Title: TIF3F1 (Eukaryotic translation initiation factor 3 subunit F), Arabidopsis thaliana

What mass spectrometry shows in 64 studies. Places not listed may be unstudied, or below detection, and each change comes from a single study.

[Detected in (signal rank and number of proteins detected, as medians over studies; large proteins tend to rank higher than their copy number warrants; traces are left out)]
  mature pollen | rank 430 of 3700 (1 study)
  whole plant | rank 650 of 4600 (5 studies, 560 to 2700)
  rosette | rank 660 of 4600 (2 studies, 540 to 780)
  cell suspension culture | rank 800 of 4800 (1 study)
  seedling | rank 730 of 3800 (21 studies, middle half 550 to 870)
  cultured cells | rank 790 of 3500 (3 studies, 590 to 860)
  leaf epidermis (Arabidopsis thaliana with Fusarium graminearum) | rank 820 of 3600 (1 study)
  seedling (Arabidopsis thaliana with Actinacidiphila cocklensis) | rank 790 of 2400 (1 study)
  seedling (Arabidopsis thaliana with Actinacidiphila bryophytorum) | rank 810 of 2400 (1 study)
  dry seed | rank 890 of 2800 (1 study)
  seed | rank 650 of 1400 (3 studies, 520 to 720)
  root | rank 1200 of 4800 (7 studies, 520 to 1900)
  leaf epidermis | rank 1100 of 3700 (1 study)
  leaf | rank 920 of 2700 (12 studies, middle half 760 to 1100)
  shoot | rank 1400 of 4400 (5 studies, 690 to 2100)
  embryo | rank 1100 of 1900 (1 study)

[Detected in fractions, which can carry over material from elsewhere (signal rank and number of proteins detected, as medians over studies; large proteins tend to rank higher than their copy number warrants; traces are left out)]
  cell suspension culture, soluble fraction | rank 190 of 6000 (1 study)
  cultured cells, clathrin-coated vesicles | rank 330 of 3400 (1 study)
  chloroplasts | rank 360 of 3700 (1 study)
  seed, monosomes | rank 750 of 6300 (1 study)
  cotyledon, soluble fraction | rank 530 of 1800 (1 study)
  seed, polysomes | rank 1400 of 5300 (1 study)

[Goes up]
  Arabidopsis thaliana suspension cell cultures; phosphate vs phosphate-starved: 1.6-fold (n=4)
  shoots of Arabidopsis thaliana seedlings; 48 h phosphate resupply vs continued phosphate starvation: 2-fold (n=4)

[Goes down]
  Arabidopsis thaliana Col-0 plants; carbon starvation vs control with carbon: 2.5-fold (n=4)
  Arabidopsis thaliana plants; carbon starvation vs control with carbon, in atg5 knockout: 1.7-fold (n=4)
  Arabidopsis thaliana plants; carbon starvation vs control with carbon, in atg7 knockout: 1.6-fold (n=4)
  Arabidopsis thaliana plants; carbon starvation vs control with carbon, in atg8 nine-gene mutant: 1.7-fold (n=4)

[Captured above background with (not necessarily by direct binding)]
  anti-GFP pull-downs from Arabidopsis thaliana seedlings; GFP-FREE1 pull-down vs GFP alone: quantified only in GFP-FREE1 (n=3)
  anti-GFP pull-downs from three-week-old Arabidopsis thaliana plants; SWP73B-YFP pull-down vs YFP-only control: 2.1-fold (n=6)